Drosophila melanogaster CG3961-RD (CG3961, isoform D)

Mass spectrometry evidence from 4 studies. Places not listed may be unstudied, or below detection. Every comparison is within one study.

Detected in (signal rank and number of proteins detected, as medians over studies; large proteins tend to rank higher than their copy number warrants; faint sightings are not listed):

  head; no. 670 of 5300 (1 study)
  S2R+ cells; no. 1900 of 4200 (1 study)

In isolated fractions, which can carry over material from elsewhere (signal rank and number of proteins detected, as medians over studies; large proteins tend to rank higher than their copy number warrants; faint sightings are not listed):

  S2 cells, lipid droplets; no. 570 of 4100 (1 study)
  L2-4 cells, soluble nuclear extract; no. 580 of 3800 (1 study)
  L2-4 cells, membranes; no. 720 of 3900 (1 study)
  L2-4 cells, final pellet; no. 780 of 3300 (1 study)
  L2-4 cells, chromatin; no. 950 of 3400 (1 study)

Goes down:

  Drosophila S2R+ cells; Virilizer knockdown vs lacZ control knockdown: 1.8x (n=4)